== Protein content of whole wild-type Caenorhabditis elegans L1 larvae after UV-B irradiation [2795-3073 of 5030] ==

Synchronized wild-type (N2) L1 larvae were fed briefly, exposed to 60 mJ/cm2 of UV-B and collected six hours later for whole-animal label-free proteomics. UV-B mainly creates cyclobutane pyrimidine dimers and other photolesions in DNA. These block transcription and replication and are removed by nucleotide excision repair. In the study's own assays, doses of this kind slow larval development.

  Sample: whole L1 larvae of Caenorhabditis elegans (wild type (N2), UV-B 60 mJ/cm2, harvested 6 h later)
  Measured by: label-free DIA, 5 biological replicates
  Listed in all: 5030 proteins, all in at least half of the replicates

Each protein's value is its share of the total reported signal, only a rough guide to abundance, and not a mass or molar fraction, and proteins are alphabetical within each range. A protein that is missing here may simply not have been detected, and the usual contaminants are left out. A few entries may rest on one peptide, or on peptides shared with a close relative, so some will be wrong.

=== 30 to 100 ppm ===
Gene name	Protein id	Name
aakb-1	Q9XUY2	AMP-Activated Kinase Beta subunit
abf-6	G5EBS3	ABF-6
abts-4	Q58QG8	Anion transporter ABTS-4a
acox-1.2/acox-1.1	O62137	Acyl-coenzyme A oxidase acox-1.2
acs-21	O16481	Fatty Acid CoA Synthetase family
alh-11	Q20352	ALdehyde deHydrogenase
aman-2	Q2PJ74	Alpha-mannosidase
apb-3	O62348	AP-3 complex subunit beta
aqp-4	G5EEK0	AQuaPorin or aquaglyceroporin related
athp-1	Q18605	AT Hook plus PHD finger transcription factor
B0261.8	Q7Z116	Uncharacterized protein
B0280.13	Q5WRU4	WH1 domain-containing protein
B0280.2	P41993	Uncharacterized protein B0280.2
bed-2	Q9XWZ9	BED-type zinc finger putative transcription factor
btbd-10	Q21748	BTB/POZ Domain-containing protein homolog
C05D9.9	H2KYG6	TransThyretin-Related family domain
C05E11.3	G5EGG4	Lysosomal-associated transmembrane protein
C05G5.3	Q17677	Matrix-remodeling-associated protein 7
C06A1.2	H2FLG7	Transcellular chaperone signaling (X)cross tissue
C06B3.6	Q17705	DUF3444 domain-containing protein
C07E3.3	K8FDZ1	SH2 domain-containing protein
C07H6.2	Q95YE7	E3 ubiquitin-protein ligase PPP1R11
C11H1.8	Q8MQE1	Uncharacterized protein
C17E4.6	Q93230	Vacuolar protein sorting-associated protein 72 homolog
C17H12.4	O45083	Carboxylesterase type B domain-containing protein
C18A11.1	Q18070	Activator of Hsp90 ATPase homolog 1-like protein
C24H10.1	Q18135	Clc-like protein
C25H3.7	Q8MQC1	GST_C_6 domain-containing protein
C33D9.13	C6KRJ1	Uncharacterized protein
C33E10.10	O61799	DeHydrogenases, Short chain
C36B7.6	Q966P8	Cleft lip and palate transmembrane protein 1 homolog
C37H5.13	Q95Q68	Acyl-coenzyme A thioesterase 8
C42D8.1	Q18582	MARVEL domain-containing protein
C43E11.12	A4LBC1	Transcription factor TFIIIC triple barrel domain-containing protein
C43H6.3	Q18587	ANK_REP_REGION domain-containing protein
C49A9.6	O44150	MATH (Meprin-associated Traf homology) domain containing
C55A6.12	Q5FC47	THAP4-like heme-binding beta-barrel domain-containing protein
C55A6.7	P90781	DeHydrogenases, Short chain
ccnk-1	O17869	Cyclin-like domain-containing protein
ceh-100	Q7K714	C. Elegans Homeobox
CELE_D2045.8	Q18986	BTB domain-containing protein
CELE_DC2.5	Q9UAW2	DeHydrogenases, Short chain
CELE_E04F6.6	Q19059	Secreted protein
CELE_F08D12.7	P91230	T20D4.11-like domain-containing protein
CELE_F08F8.9	Q95ZV9	Uncharacterized protein
CELE_F09A5.4	Q7JLW3	Mps one binder kinase activator-like 2
CELE_F09B9.5	Q7YX44	SCP domain-containing protein
CELE_F09C6.3	K8ESH8	Uncharacterized protein
CELE_F09F7.6	Q19276	Ferritin
CELE_F10D7.5	Q7JP66	RING-type E3 ubiquitin transferase
CELE_F10G8.9	Q6A1T5	beta-ketoacyl-[acyl-carrier-protein] synthase I
CELE_F11C7.2	Q19349	ShKT domain-containing protein
CELE_F13E9.1	K8F807	PX domain-containing protein
CELE_F13H8.11	Q95QL1	Lipase_GDSL domain-containing protein
CELE_F14H3.6	O45367	Non-structural maintenance of chromosomes element 4
CELE_F25B4.7	P91270	ADP/ATP translocase
CELE_F25G6.9	O16928	Signal recognition particle 14 kDa protein
CELE_F25H8.2	Q19788	H/ACA ribonucleoprotein complex non-core subunit NAF1
CELE_F26G1.5	Q19830	Domain of unknown function DB domain-containing protein
CELE_F32E10.5	Q19971	Tudor domain-containing protein
CELE_F35A5.2	Q20006	Secreted protein
CELE_F35H10.6	Q20070	Spindle and kinetochore-associated protein 2
CELE_F37H8.3	B7WNA1	HAD family phosphatase
CELE_F39G3.3	O16274	Histone H3-K79 methyltransferase
CELE_F39H11.1	P90867	Craniofacial development protein 1
CELE_F40A3.2	O16265	EGF-like domain-containing protein
CELE_F47E1.2	Q20538	Solute carrier organic anion transporter family member
CELE_F48A11.4	O17369	F-box associated domain-containing protein
CELE_F54B3.1	O62263	Protein SZT2
CELE_F54D11.4	J3K004	Uncharacterized protein
CELE_F54D5.3	Q20769	NIM-2 protein
CELE_F57B7.2	Q20928	SCP domain-containing protein
CELE_F59E12.9	O01900	TFIIS central domain-containing protein
CELE_H11E01.3	O61802	Uncharacterized protein
CELE_H14N18.4	A8WIT0	Gamma-glutamyltranspeptidase 1
CELE_H24G06.1	Q8WSM1	WD_REPEATS_REGION domain-containing protein
CELE_H40L08.1	O45628	UBX domain-containing protein
CELE_K02C4.5	Q8I4H7	FCH domain-containing protein
CELE_K03B4.2	Q21173	HUN domain-containing protein
CELE_K07C5.9	Q8MQ09	Neuropeptide-Like Protein
CELE_K08E4.6	Q21336	GOLD domain-containing protein
CELE_K09G1.1	Q9XVL1	MARVEL domain-containing protein
CELE_M03C11.3	H2FLG4	PH domain-containing protein
CELE_R01H10.7	Q21623	Inositol polyphosphate-4-phosphatase
CELE_R02D3.4	O44500	Protein asunder
CELE_R02F11.3	Q5ZR77	Cation efflux protein cytoplasmic domain-containing protein
CELE_R05D11.4	Q21736	Probable ATP-dependent RNA helicase DDX52
CELE_R05H10.1	O62324	aralkylamine N-acetyltransferase
CELE_R07G3.8	Q09387	CYRIA/CYRIB Rac1 binding domain-containing protein
CELE_R08B4.3	Q9XVW5	Protein yippee-like
CELE_R08D7.4	B2MZB2	Complex 1 LYR protein domain-containing protein
CELE_R08F11.4	O01889	Methyltransferase domain-containing protein
CELE_R13A5.9	Q95Y88	Major facilitator superfamily associated domain-containing protein
CELE_R74.8	O45722	RING-type domain-containing protein
CELE_T01E8.8	Q7YWV0	BPTI/Kunitz inhibitor domain-containing protein
CELE_T01G1.2	O45723	Transmembrane protein
CELE_T02G6.2	I2HAL9	Uncharacterized protein
CELE_T04B8.5	A0A0K3AX20	Solute carrier family 12 member 9
CELE_T05H4.10	O16515	Nucleolar pre-ribosomal-associated protein 1 C-terminal domain-containing protein
CELE_T06D8.3	Q22250	Phosphatidic acid phosphatase type 2/haloperoxidase domain-containing protein
CELE_T06F4.1	Q95ZP6	Uncharacterized protein
CELE_T08B1.1	A0A0K3AVV4	Major facilitator superfamily (MFS) profile domain-containing protein
CELE_T22H9.1	Q8MNX1	rRNA biogenesis protein RRP36
CELE_T23B5.3	G5EET7	C3H1-type domain-containing protein
CELE_T23G7.3	Q22705	G-patch domain-containing protein
CELE_T24B8.4	Q22715	WH2 domain-containing protein
CELE_T26C5.3	Q22816	Acetyl-coenzyme A transporter 1
CELE_T26H5.4	E3W751	Chitinase
CELE_T28C6.8	Q9XVW9	Membrane protein BRI3
CELE_T28H10.2	Q22857	ShKT domain-containing protein
CELE_W01G7.4	Q9XVH5	Probable RNA polymerase II nuclear localization protein SLC7A6OS
CELE_W06F12.2	Q9U344	Zinc finger protein
CELE_W09B6.4	A0A131MBG4	Elongator complex protein 5
CELE_W09G3.7	G5EEZ1	Williams-Beuren syndrome chromosomal region 16 protein
CELE_Y110A7A.9	H2KZ40	WD repeat-containing protein 11
CELE_Y17G7B.20	H2KMJ1	Uncharacterized protein
CELE_Y17G9B.5	Q9N580	Evolutionarily conserved signaling intermediate in Toll pathway, mitochondrial
CELE_Y32F6B.1	O62421	Solute carrier organic anion transporter family member
CELE_Y34B4A.4	H2KZX7	Rap guanine nucleotide exchange factor 1
CELE_Y34B4A.8	C5NU64	Rho-GAP domain-containing protein
CELE_Y37E11B.7	Q9TYN0	Neuropeptide-Like Protein
CELE_Y39A1A.22	Q9XX10	Xenotropic and polytropic retrovirus receptor 1 homolog
CELE_Y41D4A.6	Q95Y25	Glutamyl-tRNA(Gln) amidotransferase subunit A, mitochondrial
CELE_Y47G6A.9	Q9N3T3	DNA-directed RNA polymerase III subunit
CELE_Y48E1B.2	O18196	G domain-containing protein
CELE_Y50D4C.5	Q965Q6	Drf_GBD domain-containing protein
CELE_Y52B11A.10	Q9U255	MI domain-containing protein
CELE_Y53G8AM.8	Q9BL70	Uncharacterized protein
CELE_Y57G11C.33	Q9U204	Ras modification protein ERF4
CELE_Y61A9LA.3	H2L071	C2H2-type domain-containing protein
CELE_Y65B4A.1	Q9BL57	17S U2 SnRNP complex component HTATSF1
CELE_Y69H2.7	Q9U1U3	ATP-dependent DNA helicase
CELE_Y71F9AL.1	Q9N4H1	tRNA (guanine(10)-N(2))-methyltransferase TRMT11
CELE_Y71F9AR.4	A4UZ35	BON domain-containing protein
CELE_Y71G12B.6	Q95XM5	NAD(P)-binding domain-containing protein
CELE_Y71H2AM.6	Q9BL36	DNA/pantothenate metabolism flavoprotein C-terminal domain-containing protein
CELE_Y75B8A.24	Q9XW63	1-phosphatidylinositol 4-kinase
CELE_Y79H2A.3	Q9U1R8	C2H2-type domain-containing protein
CELE_Y87G2A.1	Q9U1Q6	Uncharacterized protein
CELE_Y87G2A.13	Q9U1P9	Lysosomal cobalamin transporter
CELE_Y92H12BL.5	Q95XC4	diphosphoinositol-polyphosphate diphosphatase
CELE_Y94H6A.5	Q688Z3	RNA helicase
CELE_ZC443.1	Q23320	NADP-dependent oxidoreductase domain-containing protein
CELE_ZC477.3	H2KZ70	Coiled-coil domain-containing protein 51
CELE_ZK1127.3	Q23403	Uncharacterized protein
CELE_ZK185.1	U4PR50	C2H2-type domain-containing protein
CELE_ZK632.14	Q7YWL9	DNA/RNA-binding protein Alba-like domain-containing protein
CELE_ZK84.1	Q23635	Flocculation protein FLO11
CELE_ZK856.5	Q23640	Metallophos domain-containing protein
CELE_ZK899.1	Q23659	Uncharacterized protein
CELE_ZK970.7	Q23683	SXP/RAL-2 family protein Ani s 5-like cation-binding domain-containing protein
cfp-1	Q9XUE7	CXXC-type zinc finger protein 1
chil-24	Q9TZF2	CHItinase-Like
chn-1	G5ECY6	C-term of Hsp70-iNteracting protein (CHIP family)
cld-9	G5EFQ6	Cub (CUB) Like Domain containing protein
clec-146	O18202	C-type LECtin
clec-66	O45445	C-type LECtin
clh-1	Q22833	Chloride channel protein
cogc-3	Q6AW08	Conserved Oligomeric Golgi (COG) Component
cogc-5	P91151	Conserved Oligomeric Golgi (COG) Component
cox-11	Q95QD5	Cytochrome OXidase assembly protein
cox-15	Q22251	Cytochrome OXidase assembly protein
cpna-3	Q17559	CoPiNe domain protein, Atypical
crml-1	Q21301	CARMIL (Capping, ARp2/3, Myosin I Linker protein) homolog
cul-3	Q17391	Cullin-3
daf-16	O16850	Forkhead box protein O
dcap-2	O62255	m7GpppN-mRNA hydrolase dcap-2
dgk-1	Q17860	Diacylglycerol kinase
dhs-20	Q20012	DeHydrogenases, Short chain
dip-2	A0A061AJH3	Disco-Interacting Protein 2 homolog
drd-5	Q20840	Dietary restriction down regulated
drh-1	G5EDI8	Dicer Related Helicase
ekl-4	A8XQE0	DNA methyltransferase 1-associated protein 1
elo-2	Q9XVQ9	Long chain fatty acid elongase 2
epg-7	Q22342	Ectopic P Granules
erv-46	Q93878	Yeast ERV (ER to Golgi transport Vesicle protein) homolog
exc-7	Q20084	RRM domain-containing protein
F25B5.3	Q09315	Putative cytosolic 5'-nucleotidase 3
fbxa-65	O45159	F-box A protein
fbxc-51	Q9N4X2	F-box C protein
fmo-3	G5ECJ8	Flavin-containing monooxygenase
glb-18	Q20638	GLoBin related
gly-4	Q8I136	Polypeptide N-acetylgalactosaminyltransferase 4
gly-7	O61397	Probable N-acetylgalactosaminyltransferase 7
gst-31	Q9NAA9	Glutathione S-Transferase
gst-41	Q966G8	Glutathione S-Transferase
haf-2	O02086	HAlF transporter (PGP related)
hcp-4	G5EDA3	CENP-C-like protein HCP-4
herc-1	Q9BL11	HECT and RCC domain E3 ubiquitin ligase
hgap-1	V6CLC2	Heterodimeric GTPase Activating Protein subunit
hgap-2	H9G2Q8	Heterodimeric GTPase Activating Protein subunit
him-17	Q22360	High Incidence of Males (Increased X chromosome loss)
iars-2	E2JL04	Isoleucyl Amino-acyl tRNA Synthetase
jhdm-1	Q95Q98	JmjC domain-containing histone demethylation protein 1
jun-1	G5ECU7	Transcription factor jun-1
kcmf-1	P34664	E3 ubiquitin-protein ligase kcmf-1
kin-20	Q20471	Casein kinase I isoform delta
kvs-5	Q95XV8	BTB domain-containing protein
lin-23	Q09990	F-box/WD repeat-containing protein lin-23
lin-65	Q95XN0	LIN-65L
lin-7	Q9U245	Protein lin-7 homolog
lron-2	Q23580	ELRR (Extracellular Leucine-Rich Repeat) ONly
lron-7	Q21164	ELRR (Extracellular Leucine-Rich Repeat) ONly
ltd-1	G5EF51	Lim and transglutaminase domain protein ltd-1
mab-31	Q9N3E2	Male abnormal protein mab-31
madf-9	H2KZH8	MADF domain transcription factor
math-41	O76640	MATH (Meprin-associated Traf homology) domain containing
max-2	G5EGQ3	Serine/threonine-protein kinase max-2
mec-18	O45873	AMP-binding domain-containing protein
mig-2	G5EBV3	Rac-like GTPase
mrp-7	Q9U2G5	Multidrug resistance protein mrp-7
mrp-8	Q9XW61	Multidrug resistance-associated protein 1
mrpl-36	Q7YWY8	Ribosomal protein
mrps-18a	Q95PY4	Mitochondrial Ribosomal Protein, Small
mys-2	A0A131MAQ8	Histone acetyltransferase
nepr-1	A5PEW7	Nuclear Envelope Phosphatase Regulator
nhl-1	Q03601	RING finger protein nhl-1
nhr-1	Q21878	Nuclear hormone receptor family member nhr-1
nhr-119	G4SCE4	Nuclear Hormone Receptor family
nhr-140	Q18394	Nuclear Hormone Receptor family
nhx-2	Q8T5S1	Na(+)/H(+) exchanger protein 2
nkcc-1	G5EEQ4	Na-K-Cl Cotransporter homolog
nlp-20	Q94233	Neuropeptide-Like Protein
noah-1	H2KZ73	NOmpA Homolog (Drosophila nompA: no mechanoreceptor potential A)
nspc-18	Q8MQ91	Nematode Specific Peptide family, group C
nstp-10	Q968A5	GDP-fucose transporter
obr-3	Q8MPR9	Oxysterol Binding protein (OSBP) Related
paqr-1	Q94177	Progestin and adipoQ receptor-like protein 1
parn-2	Q9NA76	PARN (Poly(A)-specific RiboNuclease) homolog
pcaf-1	Q9N3S7	P300/CBP Associated Factor homolog
pgp-3	P34713	Multidrug resistance protein pgp-3
pmr-1	G5EDU1	Calcium-transporting ATPase
pnk-1	H2KYP8	PaNtothenate Kinase
pqn-48	O76576	Prion-like-(Q/N-rich)-domain-bearing protein
pqn-63	Q22265	Prion-like-(Q/N-rich)-domain-bearing protein
ptb-1	Q18999	PTB (HnRNP) homolog
ptr-21	Q9N2Z6	PaTched Related family
qns-1	Q9XXK6	Glutamine-dependent NAD(+) synthetase
rab-39	Q18969	Ras-related protein rab-39
rbc-2	Q9BL05	RaBConnectin related
rcor-1	Q95Y41	REST corepressor rcor-1
rgs-3	Q18312	Regulator of G-protein signaling rgs-3
rhr-1	Q22947	RH (Rhesus) antigen Related
saeg-1	Q20733	Suppressor of activated egl-4 protein 1
scav-4	Q19344	SCAVenger receptor (CD36 family) related
set-29	Q9BPP1	SET (Trithorax/polycomb) domain containing
skr-16	Q18567	SKp1 Related (Ubiquitin ligase complex component)
slc-25a21	O62347	SLC (SoLute Carrier) homolog
smg-4	Q8WQF3	Suppressor with Morphological effect on Genitalia
spp-18	Q19837	SaPosin-like Protein family
sptl-1	P91079	Serine palmitoyltransferase 1
srf-3	Q93890	UDP-galactose/UDP-N-acetylglucosamine transporter srf-3
srp-2	O17365	Serpin domain-containing protein
sup-37	Q8MNV9	SUPpressor
syx-16	Q9TY08	t-SNARE coiled-coil homology domain-containing protein
syx-7	O62236	t-SNARE coiled-coil homology domain-containing protein
szy-20	G5EGU9	Suppressor of zyg-1 protein 20
T19H5.4	Q09356	Uncharacterized protein T19H5.4
tag-10	G5EER7	DPPIV_N domain-containing protein
tag-241	G5EGR4	Girdin
tag-260	B2D6P5	Interferon regulatory factor 2-binding protein 1 & 2 zinc finger domain-containing protein
tba-5	Q19490	Tubulin alpha chain
tbc-10	O44873	TBC (Tre-2/Bub2/Cdc16) domain family
TFIIE-alpha	G5EG49	TFIIE-alpha protein
tram-1	Q9U3P5	Translocating chain-associated membrane protein
trcs-2	Q22047	TRansport of membrane to Cell Surface
trpp-11	A0A131MD37	TRansport Protein Particle
ttr-36	Q45EK1	TransThyretin-Related family domain
ufd-3	G5EES6	Ubiquitin fusion degradation protein 3 homolog
ugt-18	Q23323	UDP-glucuronosyltransferase
unc-59	Q9U334	Septin
unc-75	A0A0K3AWH2	RRM domain-containing protein
unc-82	H2KYA7	Protein kinase domain-containing protein
utx-1	A0A131MBT2	UTX (Ubiquitously transcribed TPR on X) homolog
valv-1	Q17522	Cysteine-rich protein 1
vnut-1	O45678	Vesicular NUcleotide Transporte
wsp-1	Q8MQE6	WASP (Actin cytoskeleton modulator) homolog
XG314	G5EBU2	DM13 domain-containing protein
ztf-18	B9ZSG9	Zinc finger putative Transcription Factor family